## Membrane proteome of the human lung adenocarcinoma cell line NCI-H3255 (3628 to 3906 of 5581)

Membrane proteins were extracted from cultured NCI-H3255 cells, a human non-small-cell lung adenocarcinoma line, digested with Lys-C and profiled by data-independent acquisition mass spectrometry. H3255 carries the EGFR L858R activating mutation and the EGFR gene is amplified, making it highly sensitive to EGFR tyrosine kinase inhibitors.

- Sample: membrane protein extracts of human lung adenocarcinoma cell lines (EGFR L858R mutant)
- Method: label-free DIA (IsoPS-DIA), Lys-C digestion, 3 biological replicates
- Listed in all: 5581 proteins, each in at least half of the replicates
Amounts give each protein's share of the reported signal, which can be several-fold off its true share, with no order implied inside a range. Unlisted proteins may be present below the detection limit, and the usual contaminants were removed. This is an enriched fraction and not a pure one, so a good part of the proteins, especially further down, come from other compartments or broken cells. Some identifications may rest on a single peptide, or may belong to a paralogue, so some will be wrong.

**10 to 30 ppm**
ATP-binding cassette sub-family A member 13 (ABCA13): annotated in: cytoplasmic vesicle membrane; ATP-binding cassette sub-family A member 2 (ABCA2): annotated in: endosome membrane and lysosome; Palmitoyl-protein thioesterase ABHD10, mitochondrial (ABHD10): annotated in: mitochondrion; Alpha/beta hydrolase domain-containing protein 17B (ABHD17B): annotated in: cell membrane and recycling endosome membrane; Short/branched chain specific acyl-CoA dehydrogenase, mitochondrial (ACADSB): annotated in: mitochondrion; Medium-chain acyl-CoA ligase ACSF2, mitochondrial (ACSF2): annotated in: mitochondrion; Proteasomal ubiquitin receptor ADRM1 (ADRM1): annotated in: cytoplasm and nucleus; Ferroptosis suppressor protein 1 (AIFM2): annotated in: lipid droplet and cell membrane; Adenylate kinase 2, mitochondrial (AK2): annotated in: mitochondrion; Aldo-keto reductase family 1 member B10 (AKR1B10): annotated in: lysosome and secreted; Mitochondrial 10-formyltetrahydrofolate dehydrogenase (ALDH1L2): annotated in: mitochondrion; Succinate-semialdehyde dehydrogenase, mitochondrial (ALDH5A1): annotated in: mitochondrion; Alsin (ALS2); THO complex subunit 4 (ALYREF): annotated in: nucleus and cytoplasm; Ankyrin repeat domain-containing protein 46 (ANKRD46): annotated in: membrane; Annexin A13 (ANXA13): annotated in: apical cell membrane and cell membrane; Annexin A7 (ANXA7); Rho GTPase-activating protein 29 (ARHGAP29); Rho guanine nucleotide exchange factor 28 (ARHGEF28): annotated in: cytoplasm and cell membrane; ADP-ribosylation factor-like protein 2 (ARL2): annotated in: mitochondrion and cytoplasm; Argininosuccinate lyase (ASL); Isoaspartyl peptidase/L-asparaginase (ASRGL1): annotated in: cytoplasm.
Copper transport protein ATOX1 (ATOX1); Calcium-transporting ATPase type 2C member 2 (ATP2C2): annotated in: Golgi and cell membrane; ATP synthase F(0) complex subunit f, mitochondrial (ATP5MF): annotated in: mitochondrion; Serine/threonine-protein kinase ATR (ATR): annotated in: nucleus and chromosome; Attractin (ATRN): annotated in: cell membrane and secreted; BRCA2 and CDKN1A-interacting protein (BCCIP): annotated in: nucleus and cytoplasm; 2-oxoisovalerate dehydrogenase subunit beta, mitochondrial (BCKDHB): annotated in: mitochondrion; Calcium-binding and coiled-coil domain-containing protein 2 (CALCOCO2): annotated in: cytoplasm and perinuclear region; Cyclin-K (CCNK): annotated in: nucleus; Cell division cycle protein 23 homolog (CDC23); Cadherin-11 (CDH11): annotated in: cell membrane; Cadherin-6 (CDH6): annotated in: cell membrane; Cyclin-dependent kinase 11B (CDK11B): annotated in: cytoplasm and nucleus; Phosphatidate cytidylyltransferase 2 (CDS2): annotated in: endoplasmic reticulum; Ceramide synthase 5 (CERS5): annotated in: endoplasmic reticulum; Complement factor I (CFI): annotated in: secreted and extracellular space; Chromodomain-helicase-DNA-binding protein 1-like (CHD1L): annotated in: nucleus and chromosome; CLIP-associating protein 2 (CLASP2): annotated in: cytoplasm and cytoskeleton; C-Maf-inducing protein (CMIP): annotated in: nucleus and cytoplasm; UMP-CMP kinase (CMPK1): annotated in: nucleus and cytoplasm; CNK3/IPCEF1 fusion protein (CNK3/IPCEF1/CNKSR3); Bifunctional coenzyme A synthase (COASY): annotated in: cytoplasm and mitochondrion.
Conserved oligomeric Golgi complex subunit 1 (COG1): annotated in: Golgi; Ubiquinone biosynthesis monooxygenase COQ6, mitochondrial (COQ6): annotated in: mitochondrion and Golgi; Protoheme IX farnesyltransferase, mitochondrial (COX10): annotated in: mitochondrion; Heme A synthase COX15 (COX15): annotated in: mitochondrion; Cleavage and polyadenylation specificity factor subunit 2 (CPSF2): annotated in: nucleus; CTD small phosphatase-like protein (CTDSPL): annotated in: nucleus; RNA polymerase-associated protein CTR9 homolog (CTR9): annotated in: nucleus; Cullin-3 (CUL3): annotated in: nucleus and Golgi; Cytochrome P450 1B1 (CYP1B1): annotated in: endoplasmic reticulum and microsome membrane; DDB1- and CUL4-associated factor 13 (DCAF13): annotated in: nucleus and nucleolus; Putative ATP-dependent RNA helicase DHX57 (DHX57); DnaJ homolog subfamily C member 2 (DNAJC2): annotated in: nucleus and cytoplasm; Dipeptidyl peptidase 3 (DPP3): annotated in: cytoplasm and cytosol; Protein C-mannosyl-transferase DPY19L3 (DPY19L3): annotated in: endoplasmic reticulum; Dihydropyrimidinase-related protein 2 (DPYSL2): annotated in: cytoplasm and cytosol; Dynein regulatory complex subunit 7 (DRC7): annotated in: cell projection and cilium; Developmentally-regulated GTP-binding protein 2 (DRG2): annotated in: nucleus and cytoplasm; Translation initiation factor eIF2B subunit alpha (EIF2B1): annotated in: cytoplasm and cytosol; Translation initiation factor eIF2B subunit gamma (EIF2B3): annotated in: cytoplasm and cytosol; Eukaryotic translation initiation factor 4H (EIF4H): annotated in: cytoplasm and perinuclear region; Engulfment and cell motility protein 1 (ELMO1): annotated in: cytoplasm and cell membrane; Elongin-C (ELOC): annotated in: nucleus.
ER membrane protein complex subunit 2 (EMC2): annotated in: endoplasmic reticulum; Ectonucleotide pyrophosphatase/phosphodiesterase family member 3 (ENPP3): annotated in: cell membrane and apical cell membrane; Ephrin type-A receptor 1 (EPHA1): annotated in: cell membrane; GTPase Era, mitochondrial (ERAL1): annotated in: mitochondrion; Glutamate-rich protein 5 (ERICH5); S-formylglutathione hydrolase (ESD): annotated in: cytoplasm and cytoplasmic vesicle; Epithelial splicing regulatory protein 1 (ESRP1): annotated in: nucleus; Exosome complex component 10 (EXOSC10): annotated in: cytoplasm and nucleus; Exosome complex component RRP4 (EXOSC2): annotated in: cytoplasm and nucleus; Proteinase-activated receptor 2 (F2RL1): annotated in: cell membrane; Fatty acid desaturase 3 (FADS3): annotated in: endoplasmic reticulum; Protein FAM216A (FAM216A); Fermitin family homolog 1 (FERMT1): annotated in: cytoplasm and cytoskeleton; FK506-binding protein 15 (FKBP15): annotated in: cytoplasm and cell projection; FAD-dependent oxidoreductase domain-containing protein 1 (FOXRED1): annotated in: mitochondrion; Furin (FURIN): annotated in: Golgi and cell membrane; Ras GTPase-activating protein-binding protein 1 (G3BP1): annotated in: cytoplasm and cytosol; Gamma-aminobutyric acid receptor-associated protein (GABARAP): annotated in: cytoplasmic vesicle and autophagosome membrane; Galactocerebrosidase (GALC): annotated in: lysosome; Galactokinase (GALK1); Gem-associated protein 5 (GEMIN5): annotated in: nucleus and nucleoplasm; GDP-L-fucose synthase (GFUS).
N-acetylglucosamine-1-phosphotransferase subunit gamma (GNPTG): annotated in: secreted and Golgi; Golgi-associated PDZ and coiled-coil motif-containing protein (GOPC): annotated in: cytoplasm and Golgi; Golgi reassembly-stacking protein 2 (GORASP2): annotated in: Golgi and endoplasmic reticulum; Gephyrin (GPHN): annotated in: postsynaptic cell membrane and cell membrane; Growth factor receptor-bound protein 10 (GRB10): annotated in: cytoplasm; Progranulin (GRN): annotated in: secreted and lysosome; General transcription factor IIH subunit 4 (GTF2H4): annotated in: nucleus; General transcription factor 3C polypeptide 2 (GTF3C2): annotated in: nucleus; GTP-binding protein 10 (GTPBP10): annotated in: nucleus and nucleolus; 2-hydroxyacyl-CoA lyase 1 (HACL1): annotated in: peroxisome; Hepatitis A virus cellular receptor 1 (HAVCR1): annotated in: cell membrane; Hepatoma-derived growth factor-related protein 2 (HDGFL2): annotated in: nucleus and cytoplasm; E3 ubiquitin-protein ligase HECTD1 (HECTD1); Probable E3 ubiquitin-protein ligase HECTD4 (HECTD4): annotated in: membrane; Heat shock 70 kDa protein 14 (HSPA14): annotated in: cytoplasm and cytosol; Insulin-like growth factor-binding protein 3 (IGFBP3): annotated in: secreted and nucleus; Interleukin-7 receptor subunit alpha (IL7R): annotated in: cell membrane and secreted; Integrin-linked kinase-associated serine/threonine phosphatase 2C (ILKAP): annotated in: cytoplasm; U3 small nucleolar ribonucleoprotein protein IMP4 (IMP4): annotated in: nucleus and nucleolus; Insulin-induced gene 2 protein (INSIG2): annotated in: endoplasmic reticulum; Kalirin (KALRN): annotated in: cytoplasm and cytoskeleton; Calcium-activated potassium channel subunit alpha-1 (KCNMA1): annotated in: cell membrane.
Far upstream element-binding protein 2 (KHSRP): annotated in: nucleus and cytoplasm; Kinesin-like protein KIF1A (KIF1A): annotated in: cytoplasm and cytoskeleton; Kinesin-like protein KIF1B (KIF1B): annotated in: cytoplasm and cytoskeleton; Kinesin-like protein KIFC1 (KIFC1): annotated in: nucleus and cytoplasm; Lipid droplet-associated hydrolase (LDAH): annotated in: lipid droplet and endoplasmic reticulum; Lethal(2) giant larvae protein homolog 1 (LLGL1): annotated in: early endosome membrane and Golgi; Leucine-rich repeat-containing protein 40 (LRRC40); Leucine-rich repeat-containing protein 47 (LRRC47); Leucine-rich repeat-containing protein 4B (LRRC4B): annotated in: membrane and presynaptic cell membrane; Limbic system-associated membrane protein (LSAMP): annotated in: cell membrane; Latent-transforming growth factor beta-binding protein 1 (LTBP1): annotated in: secreted and extracellular space; Mitotic spindle assembly checkpoint protein MAD2A (MAD2L1): annotated in: nucleus and chromosome; MANSC domain-containing protein 1 (MANSC1): annotated in: membrane; Dual specificity mitogen-activated protein kinase kinase 2 (MAP2K2): annotated in: cytoplasm and membrane; Mitogen-activated protein kinase kinase kinase 4 (MAP3K4): annotated in: cytoplasm and perinuclear region; MAP kinase-activated protein kinase 2 (MAPKAPK2): annotated in: cytoplasm and nucleus; Mediator of RNA polymerase II transcription subunit 27 (MED27): annotated in: nucleus; LRP chaperone MESD (MESD): annotated in: endoplasmic reticulum; E3 ubiquitin-protein ligase Midline-1 (MID1): annotated in: cytoplasm and cytoskeleton; Protein ENL (MLLT1): annotated in: nucleus; Myosin phosphatase Rho-interacting protein (MPRIP): annotated in: cytoplasm and cytoskeleton; Major histocompatibility complex class I-related protein 1 (MR1): annotated in: cell membrane and endoplasmic reticulum.
Large ribosomal subunit protein uL14m (MRPL14): annotated in: mitochondrion; Large ribosomal subunit protein bL34m (MRPL34): annotated in: mitochondrion; Large ribosomal subunit protein mL42 (MRPL42): annotated in: mitochondrion; Methionine-R-sulfoxide reductase B2, mitochondrial (MSRB2): annotated in: mitochondrion; Mucin-16 (MUC16): annotated in: cell membrane and secreted; Interferon-induced GTP-binding protein Mx1 (MX1): annotated in: cytoplasm and endoplasmic reticulum; Myosin-10 (MYH10): annotated in: cell projection and lamellipodium; N-alpha-acetyltransferase 30 (NAA30): annotated in: cytoplasm and nucleus; NAD kinase 2, mitochondrial (NADK2): annotated in: mitochondrion; N-acetylneuraminate-9-phosphate synthase (NANS); Condensin-2 complex subunit D3 (NCAPD3): annotated in: nucleus; Protein NDRG1 (NDRG1): annotated in: cytoplasm and cytosol; Protein NDRG3 (NDRG3); NADH-ubiquinone oxidoreductase 75 kDa subunit, mitochondrial (NDUFS1): annotated in: mitochondrion; Serine/threonine-protein kinase Nek6 (NEK6): annotated in: cytoplasm and nucleus; Serine/threonine-protein kinase Nek7 (NEK7): annotated in: nucleus and cytoplasm; Neuropilin and tolloid-like protein 2 (NETO2): annotated in: membrane; Nuclear factor 1 C-type (NFIC/NFIA): annotated in: nucleus; Omega-amidase NIT2 (NIT2): annotated in: cytoplasm; 60S ribosomal export protein NMD3 (NMD3): annotated in: cytoplasm and nucleus; Nurim (NRM): annotated in: nucleus; Neurotrimin (NTM): annotated in: cell membrane.
Nuclear ubiquitous casein and cyclin-dependent kinase substrate 1 (NUCKS1): annotated in: nucleus and chromosome; Nuclear pore complex protein Nup153 (NUP153): annotated in: nucleus and nuclear pore complex; Nucleoredoxin (NXN): annotated in: cytoplasm and cytosol; Inositol polyphosphate 5-phosphatase OCRL (OCRL): annotated in: cytoplasmic vesicle and phagosome membrane; Protein BCAP (ODF2L): annotated in: cytoplasm and cytoskeleton; Ubiquitin thioesterase OTUB1 (OTUB1): annotated in: cytoplasm; Polyadenylate-binding protein 2 (PABPN1): annotated in: nucleus and cytoplasm; Phosphofurin acidic cluster sorting protein 1 (PACS1): annotated in: Golgi; Serine/threonine-protein kinase PAK 3 (PAK3/PAK1): annotated in: cytoplasm; Poly(A)-specific ribonuclease PARN (PARN): annotated in: nucleus and cytoplasm; Protein PBDC1 (PBDC1); Protein polybromo-1 (PBRM1): annotated in: nucleus; Protocadherin beta-11 (PCDHB11): annotated in: cell membrane; Protocadherin beta-2 (PCDHB2): annotated in: cell membrane; Protein RRP5 homolog (PDCD11): annotated in: nucleus and nucleolus; PDZ and LIM domain protein 1 (PDLIM1): annotated in: cytoplasm and cytoskeleton; Retrotransposon-derived protein PEG10 (PEG10): annotated in: extracellular vesicle membrane and cytoplasm; Protein PET100 homolog, mitochondrial (PET100): annotated in: membrane and mitochondrion; Phosphoglucomutase-like protein 5 (PGM5): annotated in: cell junction and adherens junction; 5-phosphohydroxy-L-lysine phospho-lyase (PHYKPL): annotated in: mitochondrion; Protein PIGBOS1 (PIGBOS1): annotated in: mitochondrion; Phosphoinositide 3-kinase regulatory subunit 4 (PIK3R4): annotated in: late endosome and cytoplasmic vesicle.
Pleckstrin homology domain-containing family A member 2 (PLEKHA2): annotated in: cytoplasm and cell membrane; Plexin-A3 (PLXNA3): annotated in: cell membrane; Polyamine-modulated factor 1-binding protein 1 (PMFBP1): annotated in: cell projection and cilium; GDP-fucose protein O-fucosyltransferase 2 (POFUT2): annotated in: endoplasmic reticulum and Golgi; DNA-directed RNA polymerase I subunit RPA1 (POLR1A): annotated in: nucleus and nucleolus; DNA-directed RNA polymerase II subunit RPB7 (POLR2G): annotated in: nucleus; DNA-directed RNA polymerase III subunit RPC6 (POLR3F): annotated in: nucleus; DNA-directed RNA polymerase, mitochondrial (POLRMT): annotated in: mitochondrion; Serine/threonine-protein phosphatase 1 regulatory subunit 10 (PPP1R10): annotated in: nucleus and chromosome; Protein phosphatase 1 regulatory subunit 7 (PPP1R7): annotated in: nucleus; Serine/threonine-protein phosphatase 6 catalytic subunit (PPP6C): annotated in: mitochondrion and cytoplasm; Protein arginine N-methyltransferase 3 (PRMT3): annotated in: cytoplasm and cytosol; Proteasome subunit beta type-3 (PSMB3): annotated in: cytoplasm and nucleus; Small ribosomal subunit protein mS39 (PTCD3): annotated in: mitochondrion; Prostaglandin E synthase (PTGES): annotated in: membrane and cytoplasm; Prothymosin alpha (PTMA): annotated in: nucleus; Receptor-type tyrosine-protein phosphatase S (PTPRS): annotated in: cell membrane and cell projection; Pseudouridylate synthase 1 homolog (PUS1): annotated in: mitochondrion and nucleus; Glutamyl-tRNA(Gln) amidotransferase subunit A, mitochondrial (QRSL1): annotated in: mitochondrion; Ras-related protein Rab-36 (RAB36): annotated in: Golgi; Ral GTPase-activating protein subunit alpha-2 (RALGAPA2): annotated in: cytoplasm; RNA-binding protein 25 (RBM25): annotated in: nucleus and cytoplasm.
RNA-binding protein 34 (RBM34): annotated in: nucleus and nucleolus; ATP-dependent DNA helicase Q5 (RECQL5): annotated in: nucleus and nucleoplasm; Rhomboid domain-containing protein 3 (RHBDD3): annotated in: membrane; E3 ubiquitin-protein ligase BRE1B (RNF40): annotated in: nucleus; RNA-binding protein with serine-rich domain 1 (RNPS1): annotated in: nucleus and cytoplasm; Replication protein A 14 kDa subunit (RPA3): annotated in: nucleus; Small ribosomal subunit protein eS28 (RPS28): annotated in: cytoplasm and cytosol; Reticulon-2 (RTN2): annotated in: endoplasmic reticulum and sarcoplasmic reticulum membrane; SUMO-activating enzyme subunit 1 (SAE1): annotated in: nucleus; Scaffold attachment factor B1 (SAFB): annotated in: nucleus; Histone deacetylase complex subunit SAP18 (SAP18): annotated in: nucleus and cytoplasm; Myotubularin-related protein 5 (SBF1): annotated in: cytoplasm and perinuclear region; SR-related and CTD-associated factor 4 (SCAF4): annotated in: nucleus; Serine dehydratase-like (SDSL); SEC14-like protein 1 (SEC14L1): annotated in: cytoplasm and Golgi; Protein transport protein Sec16A (SEC16A): annotated in: endoplasmic reticulum and Golgi; SEC23-interacting protein (SEC23IP): annotated in: cytoplasmic vesicle and copii-coated vesicle membrane; Selenoprotein N (SELENON): annotated in: endoplasmic reticulum; Semaphorin-4D (SEMA4D): annotated in: cell membrane; Splicing factor 3A subunit 2 (SF3A2): annotated in: nucleus; SH3 and multiple ankyrin repeat domains protein 2 (SHANK2): annotated in: apical cell membrane and cytoplasm; Signal-induced proliferation-associated 1-like protein 3 (SIPA1L3): annotated in: apical cell membrane.
Monocarboxylate transporter 10 (SLC16A10): annotated in: cell membrane and basolateral cell membrane; Mitochondrial ornithine transporter 1 (SLC25A15): annotated in: mitochondrion; Solute carrier family 25 member 35 (SLC25A35): annotated in: mitochondrion; Mitochondrial glycine transporter (SLC25A38): annotated in: mitochondrion; Mitochondrial coenzyme A transporter SLC25A42 (SLC25A42): annotated in: mitochondrion; Large neutral amino acids transporter small subunit 3 (SLC43A1): annotated in: cell membrane and apical cell membrane; Sodium- and chloride-dependent GABA transporter 3 (SLC6A11): annotated in: cell membrane; Sodium-dependent neutral amino acid transporter SLC6A17 (SLC6A17): annotated in: cytoplasmic vesicle and secretory vesicle; U1 small nuclear ribonucleoprotein A (SNRPA): annotated in: nucleus; SNW domain-containing protein 1 (SNW1): annotated in: nucleus; SPATS2-like protein (SPATS2L): annotated in: cytoplasm and nucleus; SPRY domain-containing protein 4 (SPRYD4); Spectrin beta chain, non-erythrocytic 2 (SPTBN2): annotated in: cytoplasm and cytoskeleton; Serine/arginine repetitive matrix protein 1 (SRRM1): annotated in: nucleus; CMP-N-acetylneuraminate-beta-galactosamide-alpha-2,3-sialyltransferase 2 (ST3GAL2): annotated in: Golgi and secreted; STAM-binding protein (STAMBP): annotated in: nucleus and membrane; Serine/threonine-protein kinase 24 (STK24): annotated in: cytoplasm and nucleus; Stomatin-like protein 1 (STOML1): annotated in: membrane and late endosome membrane; E3 ubiquitin-protein ligase CHIP (STUB1): annotated in: cytoplasm and nucleus; SURP and G-patch domain-containing protein 2 (SUGP2): annotated in: nucleus; Protein SGT1 homolog (SUGT1): annotated in: cytoplasm and nucleus; tRNA (guanosine(18)-2'-O)-methyltransferase TARBP1 (TARBP1).
TBC1 domain family member 24 (TBC1D24): annotated in: cell membrane and cytoplasm; Tubulin-specific chaperone E (TBCE): annotated in: cytoplasm and cytoskeleton; Tubulointerstitial nephritis antigen-like (TINAGL1): annotated in: secreted; BOS complex subunit TMEM147 (TMEM147): annotated in: endoplasmic reticulum and nucleus; Osmosensitive cation channel TMEM63C (TMEM63C): annotated in: endoplasmic reticulum and cell membrane; Tropomodulin-3 (TMOD3): annotated in: cytoplasm and cytoskeleton; Transmembrane protease serine 2 (TMPRSS2): annotated in: cell membrane and secreted; Tumor necrosis factor receptor superfamily member 1A (TNFRSF1A): annotated in: cell membrane and Golgi; Two pore channel protein 2 (TPCN2): annotated in: late endosome membrane and lysosome; Tumor protein D52 (TPD52); Tripeptidyl-peptidase 2 (TPP2): annotated in: cytoplasm and nucleus; TNF receptor-associated factor 2 (TRAF2): annotated in: cytoplasm; Trafficking protein particle complex subunit 14 (TRAPPC14): annotated in: cytoplasm and cytoskeleton; Trafficking protein particle complex subunit 6B (TRAPPC6B): annotated in: Golgi and endoplasmic reticulum; Tripartite motif-containing protein 26 (TRIM26): annotated in: cytoplasm and nucleus; E3 ubiquitin-protein ligase TRIM32 (TRIM32): annotated in: cytoplasm and mitochondrion; tRNA (uracil-5-)-methyltransferase homolog A (TRMT2A): annotated in: cytoplasm and cytosol; Thyrotropin receptor (TSHR): annotated in: cell membrane and basolateral cell membrane; Tubulin beta-2A chain (TUBB2A/TUBB2B): annotated in: cytoplasm and cytoskeleton; Tubulin beta-4B chain (TUBB4B): annotated in: cytoplasm and cytoskeleton; Gamma-tubulin complex component 2 (TUBGCP2): annotated in: cytoplasm and cytoskeleton; (E3-independent) E2 ubiquitin-conjugating enzyme (UBE2O): annotated in: cytoplasm and nucleus.
Ubiquitin domain-containing protein 2 (UBTD2): annotated in: cytoplasm; UDP-glucuronosyltransferase 2B15 (UGT2B15): annotated in: endoplasmic reticulum; Ubiquinol-cytochrome c reductase complex assembly factor 5 (UQCC5): annotated in: mitochondrion; Ubiquitin carboxyl-terminal hydrolase 19 (USP19): annotated in: endoplasmic reticulum; Vesicle-associated membrane protein 2 (VAMP2/VAMP3): annotated in: cytoplasmic vesicle and secretory vesicle; Vasodilator-stimulated phosphoprotein (VASP): annotated in: cytoplasm and cytoskeleton; Spermatogenesis-defective protein 39 homolog (VIPAS39): annotated in: cytoplasm and cytoplasmic vesicle; Protein virilizer homolog (VIRMA): annotated in: nucleus and nucleoplasm; Vacuolar protein sorting-associated protein 11 homolog (VPS11): annotated in: endosome and late endosome membrane; Vacuolar protein sorting-associated protein 33A (VPS33A): annotated in: cytoplasmic vesicle and late endosome membrane; WD repeat-containing protein 70 (WDR70); Exportin-T (XPOT): annotated in: nucleus and cytoplasm; Zinc finger C3HC-type protein 1 (ZC3HC1): annotated in: nucleus; Palmitoyltransferase ZDHHC2 (ZDHHC2): annotated in: postsynaptic density and postsynaptic recycling endosome membrane; Zinc finger MIZ domain-containing protein 2 (ZMIZ2): annotated in: nucleus.